**CACHD1 (VWFA and cache domain-containing protein 1), Homo sapiens [Q5VU97]**

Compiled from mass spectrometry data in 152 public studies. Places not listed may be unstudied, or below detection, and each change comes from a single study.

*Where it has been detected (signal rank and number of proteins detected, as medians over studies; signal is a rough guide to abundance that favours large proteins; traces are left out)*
  meninges; no. 410 of 2400 (1 study)
  head and neck squamous cell carcinoma tumor; no. 940 of 9200 (1 study)
  vitreous humor; no. 280 of 640 (1 study)
  iPSC-derived midbrain progenitor cells; no. 1200 of 6700 (1 study)
  cerebrospinal fluid; no. 480 of 1100 (12 studies, middle half 380 to 670)
  aqueous humor; no. 450 of 940 (4 studies, 410 to 700)
  iPSC-derived astrocytes (Homo sapiens with JC polyomavirus); no. 1400 of 7600 (1 study)
  hematopoietic stem cells; no. 990 of 3500 (1 study)
  brain organoids (Homo sapiens with Oropouche virus); no. 1600 of 5200 (1 study)
  iPSC-derived neural cells; no. 2100 of 8300 (1 study)
  Flp-In 293 cells; no. 2000 of 7700 (1 study)
  MV4-11 cells; no. 2400 of 8100 (2 studies, 1200 to 3700)
  cerebral organoids; no. 2300 of 6800 (3 studies, 2200 to 3100)
  lymphoma cell lines; no. 2700 of 9100 (1 study)
  Merkel cell carcinoma xenograft tumor (Homo sapiens with Mus musculus); no. 2900 of 11000 (1 study)
  fibroblasts; no. 2500 of 7600 (1 study)
  blastocyst; no. 2200 of 5800 (1 study)
  embryoid bodies; no. 2600 of 7200 (1 study)
  MIA PaCa-2 cells; no. 2600 of 6900 (2 studies, 1100 to 4100)
  HaCaT cells; no. 2900 of 8400 (1 study)
  GAMG cells; no. 2800 of 7400 (1 study)
  perirhinal cortex; no. 2300 of 4900 (1 study)
  lentoid bodies; no. 3200 of 8700 (1 study)
  germinal vesicle oocytes; no. 2800 of 6000 (1 study)
  2-cell embryo; no. 2800 of 6100 (1 study)
  cortical organoids; no. 2600 of 4800 (1 study)
  COR-L24 cells; no. 3500 of 8500 (1 study)
  Mast97 cells; no. 3600 of 8700 (1 study)
  hepatic progenitor cells; no. 2300 of 3400 (1 study)
  HEK293 cells; no. 3700 of 8900 (7 studies, 2800 to 5900)
  D283 Med cells; no. 3800 of 9600 (1 study)
  entorhinal cortex; no. 2800 of 4800 (1 study)
  cerebral cortex; no. 3300 of 6100 (2 studies, 3200 to 3500)
  HEK293T cells; no. 3700 of 7600 (11 studies, middle half 3500 to 4200)
  A431 cells; no. 3900 of 7900 (1 study)
  Flp-In T-REx 293 cells; no. 4000 of 8300 (1 study)
  embryonic stem cells; no. 4100 of 9000 (1 study)
  NT2-D1 cells; no. 3100 of 4800 (1 study)
  iPSC-derived dopaminergic neurons; no. 4200 of 8800 (1 study)
  prefrontal cortex; no. 4200 of 8500 (1 study)
  induced pluripotent stem cells; no. 4100 of 7700 (7 studies, 1600 to 5400)
  PANC-1 cells; no. 4400 of 8600 (1 study)
  HAP1 cells; no. 4400 of 8500 (2 studies, 2800 to 5900)
  neural stem cells; no. 4300 of 8400 (2 studies, 2700 to 6000)
  LPS141 cells; no. 4400 of 8200 (1 study)
  white matter; no. 4000 of 6900 (1 study)
  substantia nigra; no. 3500 of 5200 (1 study)
  CA1 region of hippocampus; no. 3600 of 5300 (1 study)
  neural progenitor cells; no. 4300 of 7500 (2 studies, 3700 to 4900)
  mesangial cells; no. 4200 of 6800 (1 study)
  A673 cells; no. 4000 of 6300 (1 study)
  ovarian tumor; no. 4500 of 7700 (2 studies, 3800 to 5200)
  granulosa cells; no. 3900 of 5700 (1 study)
  LS180 cells; no. 5500 of 11000 (1 study)
  HCT116 cells; no. 4900 of 8700 (3 studies, 1900 to 7200)
  Jurkat cells; no. 4600 of 7600 (2 studies, 3600 to 5700)
  SK-MEL-147 cells; no. 4800 of 8000 (1 study)
  HEK293 Flp-In cells; no. 5000 of 8400 (1 study)
  NCI-H2030 cells; no. 4800 of 7900 (1 study)
  iPSC-derived cardiomyocytes; no. 5100 of 8800 (2 studies, 3900 to 6300)
  HFFF2 cells; no. 4500 of 6700 (1 study)
  glioblastoma; no. 5000 of 8300 (2 studies, 3100 to 7000)
  iPSC-derived neuronal cells; no. 4800 of 7600 (1 study)
  medulloblastoma; no. 5000 of 8200 (1 study)
  ARPE-19 cells; no. 5100 of 8300 (1 study)
  SK-MEL-2 cells; no. 5000 of 8000 (1 study)
  medulloblastoma tumor; no. 5100 of 8300 (1 study)
  KYSE-270 cells; no. 5100 of 8300 (1 study)
  foreskin fibroblasts; no. 4900 of 7200 (1 study)
  hESC-derived organoids; no. 5000 of 7200 (1 study)
  SH-SY5Y cells; no. 5700 of 8900 (2 studies, 5600 to 5700)
  SK-MEL-28 cells; no. 6300 of 11000 (1 study)
  T-REx-293 cells; no. 5700 of 8900 (1 study)
  HT-1080 cells; no. 6000 of 8900 (1 study)
  Huh7 cells; no. 7400 of 11000 (1 study)

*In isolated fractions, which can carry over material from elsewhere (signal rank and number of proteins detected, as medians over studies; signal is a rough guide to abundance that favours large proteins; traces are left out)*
  RS4;11 cells, cell surface; no. 50 of 2600 (1 study)
  HEK293 cells, culture medium; no. 59 of 1300 (1 study)
  PANC-1 cells, culture medium; no. 72 of 1200 (1 study)
  MIA PaCa-2 cells, culture medium; no. 160 of 1100 (1 study)
  HaCaT cells, cell surface; no. 170 of 1100 (1 study)
  SUP-B15 cells, cell surface; no. 270 of 2300 (1 study)
  T128 cells, cell surface; no. 330 of 2800 (1 study)
  fibroblasts, culture medium; no. 250 of 1300 (1 study)
  HEK293T cells, culture medium; no. 280 of 1600 (1 study)
  pancreatic stellate cells, cell surface; no. 310 of 1800 (1 study)
  HEK293T cells, extracellular vesicles; no. 440 of 2500 (1 study)
  HF-TERT fibroblasts, cell surface (Homo sapiens with human cytomegalovirus); no. 380 of 1700 (1 study)
  SEM cells, cell surface; no. 470 of 2400 (1 study)
  SW480 cells, culture medium; no. 780 of 5100 (1 study)

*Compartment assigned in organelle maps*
  plasma membrane; U2OS cells, HEK293 cells
  endoplasmic reticulum; iNeurons

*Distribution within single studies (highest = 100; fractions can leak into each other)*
  HCC70 cells 100, BT-549 cells 95, HCC1937 cells 71, HCC1187 cells 69, down to SK-BR-3 cells 20
  CAL-51 cells 100, MDA-MB-157 cells 84, HCC1143 cells 68, SUM149PT cells 45, down to T47D cells 26
  BT-549 cells 100, HCC2157 cells 36, MDA-MB-468 cells 25, MDA-MB-231 cells 25, down to HCC1599 cells 20
  embryonic stem cells 100, foreskin fibroblasts 68, embryoid bodies 53
  RS4;11 cells cell surface 100, SUP-B15 cells cell surface 17, SEM cells cell surface 11, REH cells cell surface 5, down to BV-173 cells cell surface 1
  RCH-ACV cells 100, 697 cells 85, Kasumi-2 cells 68, NALM-6 cells 46, down to COG-LL-394h cells 7
  COR-L24 cells 100, KYSE-270 cells 30
  HEK293T cells 100, CAL-33 cells 26, SK-N-AS cells 19, Jurkat cells 19
  A431 cells 100, LPS141 cells 73, BLM cells 67, NCI-H2030 cells 59, down to Jurkat cells 37
  fractions of HEK293T cells: SEC61b-positive ER membrane vesicles 100, microsomes 59, whole 28

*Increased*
  LPS (24 h) vs untreated — differentiated polarized monolayers of human ARPE-19 cells — 1.3× (n=3)
  day 25 vs day 0 of differentiation — human cerebral organoids derived from stem cells — 1.6× (n=4)
  day 43 vs day 0 of differentiation — human cerebral organoids derived from stem cells — 1.8× (n=4)
  Torin plus CK2 inhibitor vs Torin alone — cultured human cells (FamC set) — 1.4× (n=4)
  chloroquine vs untreated — human Hap1 cells — 3.4× (n=2)
  chloroquine vs untreated, both DDI2 knockout — human Hap1 cells — 3.4× (n=2)
  gefitinib-resistant HCC827/GR vs parental HCC827 — human HCC827 lung adenocarcinoma cells — quantified only in GR resistant (n=3)
  FLAG-UPF3A overexpression vs wild type — human HEK293 cells — quantified only in UPF3A overexpression (n=4)
  ATP5F1B knockout vs wild type — human HEK293 cells — 1.7× (n=3)
  MLN4924 (2 µM, 24 h) vs DMSO — human HEK293T cells — 1.8× (n=3)
  MG132 vs DMSO in cysteine-free medium — human HEK293T cells — 1.6× (n=4)
  MLN4924 vs DMSO in cysteine-free medium — human HEK293T cells — 1.5× (n=4)
  HNF4A DNA-binding domain deletion vs wild type, at day 9 — hepatic progenitor cells (day 9 of differentiation) derived from human embryonic stem cells — 1.5× (n=4)
  MG132 (from 2 h after infection) vs no MG132, in vaccinia virus infection at 12 h — human HFFF-TERT fibroblasts — 1.3× (n=3)
  10 mM FAC vs untreated — human Huh7 hepatoma cells — 1.8× (n=4)
  10 mM FAC with copper vs untreated — human Huh7 hepatoma cells — 1.7× (n=4)
  Inflachromene (5 days) vs untreated — proliferative early-passage human IMR90 lung fibroblasts — quantified only in Inflachromene (n=3)
  DMAG-17 (3 days) vs untreated — proliferative early-passage human IMR90 lung fibroblasts — 1.8× (n=3)
  serum starvation (0.01% FBS, 1 day) vs complete medium — proliferative early-passage human IMR90 lung fibroblasts — 4.2× (n=3)
  Ngn2-induced neurons (18 days) vs hiPSCs — human hiPSC-derived Ngn2-induced neurons vs human hiPSCs — 3.8× (n=2)
  day 4 vs day 0 of neuronal differentiation — H9 human embryonic stem cells differentiating into induced neurons by NGN2 induction — 1.4× (n=2)
  day 6 vs day 0 of neuronal differentiation — H9 human embryonic stem cells differentiating into induced neurons by NGN2 induction — 1.3× (n=2)
  day 60 vs day 5 of maturation, cTnC D65A mutant — human iPSC-derived cardiomyocytes — 3.5× (n=3)
  day 10 of neuronal differentiation vs undifferentiated iPSCs — human KOLF2.1J iPSCs differentiated into neurons in culture — 13× (n=5)
  day 1 vs day 0 of doxycycline-induced NGN3 differentiation — human NGN3-inducible iPSC-derived neurons (NGN3m line) differentiated in culture — 7.4× (n=3)
  day 4 of differentiation vs day 0 iPSCs — human Ff-I01 iPSCs differentiated into hepatocyte-like cells in 2D culture — 1.7× (n=2)
  day 11 of differentiation vs day 0 iPSCs — human Ff-I01 iPSCs differentiated into hepatocyte-like cells in 2D culture — 2.3× (n=3)
  day 13 of differentiation vs day 0 iPSCs — human Ff-I01 iPSCs differentiated into hepatocyte-like cells in 2D culture — 1.7× (n=3)
  TGF-β1 (48 h) vs untreated — culture medium of human kidney PDGFRβ+ mesenchymal cells — 1.4× (n=3)
  TGF-β1 (72 h) vs untreated — culture medium of human kidney PDGFRβ+ mesenchymal cells — 1.5× (n=3)
  TGF-β for 48 h (samples labelled tgfb_1ug) vs untreated — primary human kidney proximal tubular epithelial cells (hTECs) expanded in culture — 1.7× (n=3)
  TGF-β for 48 h (samples labelled tgfb_2ug) vs untreated — primary human kidney proximal tubular epithelial cells (hTECs) expanded in culture — 1.7× (n=3)
  day 3 vs day 0 of neuronal induction, 2D culture — human ReNcell neural stem cells differentiated into neurons — 2.4× (n=2)
  day 8 vs day 0 of neuronal induction, 2D culture — human ReNcell neural stem cells differentiated into neurons — 2.7× (n=2)
  day 18 vs day 0 of neuronal induction, 2D culture — human ReNcell neural stem cells differentiated into neurons — 1.7× (n=2)
  day 3 vs day 0 of neuronal induction, 3D culture — human ReNcell neural stem cells differentiated into neurons — 1.9× (n=2); this study has 2 more such comparisons

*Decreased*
  adrenocortical tumour vs normal adrenal tissue — adrenal gland tissue from children — 1.6× (n=32)
  prototypic OROV BeAn infection vs mock — brain organoids derived from human induced pluripotent stem cells — 1.9× (n=3)
  embryoid body differentiation vs undifferentiated stem cells — embryoid bodies differentiated from human H9 embryonic stem cells vs human H9 embryonic stem cells — 1.5× (n=3)
  embryoid body differentiation vs undifferentiated stem cells — embryoid bodies differentiated from human HS980 embryonic stem cells vs human HS980 embryonic stem cells — 1.9× (n=3)
  invasive carcinoma vs FOXJ1-negative epithelium — laser-microdissected epithelial cells from human fallopian tube lesions and high-grade serous carcinoma — 1.8× (n=6)
  HCMV lacking UL148 and UL148D vs wild-type HCMV — cell surface of human HF-TERT fibroblasts infected with HCMV for 72 h — 3.1× (n=2)
  elesclomol with CuCl2 vs vehicle (DMSO) — human HT-1080 fibrosarcoma cells — 1.4× (n=3)
  hydrogen peroxide (2 h, lysed 24 h later) vs untreated — proliferative early-passage human IMR90 lung fibroblasts — 3.7× (n=3)
  day 10 vs day 0 of neuronal differentiation — H9 human embryonic stem cells differentiating into induced neurons by NGN2 induction — 1.3× (n=2)
  day 12 vs day 0 of neuronal differentiation — H9 human embryonic stem cells differentiating into induced neurons by NGN2 induction — 1.9× (n=2)
  day 7 of neuronal induction vs undifferentiated iPSCs — human iPSC-derived cells carrying doxycycline-inducible NGN2, cultured feeder-free — 3.5× (n=3)
  TNFα and IL-1β stimulation (14 days) vs unstimulated — small extracellular vesicles from the supernatant of human iPSC-derived astrocytes — 2.7× (n=5)
  iPSC-derived endothelial cells (day 21) vs undifferentiated iPSCs — human iPSC-derived endothelial cells vs human induced pluripotent stem cells — 2.6× (n=3)
  day 28 of neuronal differentiation vs undifferentiated iPSCs — human KOLF2.1J iPSCs differentiated into neurons in culture — 3.2× (n=5)
  day 3 vs day 0 of doxycycline-induced NGN3 differentiation — human NGN3-inducible iPSC-derived neurons (NGN3m line) differentiated in culture — quantified only in Day 0 (n=3)
  day 5 vs day 0 of doxycycline-induced NGN3 differentiation — human NGN3-inducible iPSC-derived neurons (NGN3m line) differentiated in culture — quantified only in Day 0 (n=3)
  erdafitinib-resistant vs parental — human JMSU1 bladder cancer cells — 1.6× (n=3)
  PUM2 siRNA vs non-targeting siRNA — human KGN granulosa tumor cells — 1.5× (n=3)
  CTCF degradation by IAA (24 h) vs untreated — human SEM B-cell acute lymphoblastic leukemia cells carrying an auxin-inducible degron on CTCF — 1.4× (n=3)
  CTCF degradation by IAA (48 h) vs untreated — human SEM B-cell acute lymphoblastic leukemia cells carrying an auxin-inducible degron on CTCF — 1.4× (n=3)
  day 60 vs day 40 — intact dorsal forebrain-enriched telencephalic organoids grown from human H9 embryonic stem cells — 2× (n=3)
  temozolomide for 6 days vs untreated — human U251 glioblastoma cells under continuous temozolomide treatment — 3.9× (n=5)

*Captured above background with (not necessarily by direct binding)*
  wild-type KRAS PhastID pull-down vs no-bait control — PhastID proximity-labeling streptavidin pull-downs from human A549 cells — quantified only in KRAS WT bait (n=3)
  KRAS G12C PhastID pull-down vs no-bait control — PhastID proximity-labeling streptavidin pull-downs from human A549 cells — quantified only in KRAS G12C bait (n=3)
  KRAS G12D PhastID pull-down vs no-bait control — PhastID proximity-labeling streptavidin pull-downs from human A549 cells — quantified only in KRAS G12D bait (n=3)
  KRAS G12V PhastID pull-down vs no-bait control — PhastID proximity-labeling streptavidin pull-downs from human A549 cells — quantified only in KRAS G12V bait (n=3)
  anti-PD-L1 proximity biotinylation pull-down vs IgG1 isotype control — streptavidin pull-downs of surface proximity-biotinylated proteins from human BLM melanoma cells — 4.6× (n=3)
  Kir2.1 wild-type BioID vs transmembrane control BioID — BirA*-FLAG bait BioID streptavidin pull-downs from human Flp-In T-REx 293 cells — quantified only in Kir2.1 WT (n=3)
  Kir2.1 Δ314-315 mutant BioID vs transmembrane control BioID — BirA*-FLAG bait BioID streptavidin pull-downs from human Flp-In T-REx 293 cells — quantified only in Kir2.1 mutant (n=3)
  EPHB6-BirA*-FLAG pull-down vs YFP-BirA*-FLAG control — streptavidin pull-downs from human Flp-In T-REx HEK293 cells expressing BirA* fusion proteins, treated with tetracycline and biotin — quantified only in EPHB6 bait (n=3)
  biotinylated glycoproteins vs non-biotinylated background, parental cells — cell surface of human 293T cells — 39× (n=4)
  biotinylated glycoproteins vs non-biotinylated background, TECPR2 mutant cells — cell surface of human 293T cells — 120× (n=4)
  EPHA2-BirA*-FLAG BioID vs YFP-BirA*-FLAG control — streptavidin pull-downs from human HEK293 T-REx cells expressing BirA*-FLAG fusions, induced with tetracycline and treated with biotin — quantified only in EPHA2 BioID (n=3)
  His6-Max pull-down vs His6-GFP control pull-down — His6-tagged bait pull-downs on m-IMAC columns from human MCF-7 cell lysate — 3.8× (n=3, technical repeats)

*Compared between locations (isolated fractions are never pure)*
  isolated cerebral vessels vs bulk cortical tissue — cortical brain tissue of healthy adult humans — 3.8× higher (n=4)
  foreskin fibroblasts vs HS980 embryonic stem cells — Homo sapiens — 1.5× lower (n=3)
  microsomes vs cell lysate — human HEK293T cells expressing cleavable epitope-tagged SEC61b — 1.9× higher (n=3)

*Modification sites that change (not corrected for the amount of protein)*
  S1138 phosphorylation (Q5VU97): 10% serum (10 min) vs untreated — human MIA PaCa-2 cells — 5.3× lower (n=4)
  S1155 phosphorylation (Q5VU97): 8 days vs 0 min of differentiation — human pluripotent stem cells differentiating into cerebral organoids — 1.8× higher (n=4)
  S1178 phosphorylation (Q5VU97): MRTX1257 (24 h) vs DMSO — human MIA PaCa-2 pancreatic cancer cells — 1.4× higher (n=4)
  S1178 phosphorylation (Q5VU97): 8 days vs 0 min of differentiation — human pluripotent stem cells differentiating into cerebral organoids — 1.8× higher (n=4)